== Bacillus subtilis yitU 5-amino-6-(5-phospho-D-ribitylamino)uracil phosphatase YitU ==

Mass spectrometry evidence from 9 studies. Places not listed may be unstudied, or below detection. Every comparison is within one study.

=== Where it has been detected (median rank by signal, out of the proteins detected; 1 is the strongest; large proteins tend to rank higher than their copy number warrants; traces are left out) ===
- pellicle biofilm	#860 of 2500 (1 study)
- spores and germinating cells	#710 of 1500 (1 study)
- cultured cells	#840 of 1700 (7 studies, 640 to 1400)

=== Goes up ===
- Bacillus subtilis PY79 wild-type cells; 3% ethanol (60 min) vs untreated: 2.4× (n=3)
- Bacillus subtilis PY79 cells with clean deletion of rsbRA-rsbS and all other stressosome components; 3% ethanol (60 min) vs untreated, in stressosome deletion strain: 2.5× (n=3)
- Bacillus subtilis PY79 cells with stop codons in rsbRA and rsbS and deletion of other stressosome components; 3% ethanol (60 min) vs untreated, in rsbRA/rsbS stop-codon strain: 2.4× (n=3)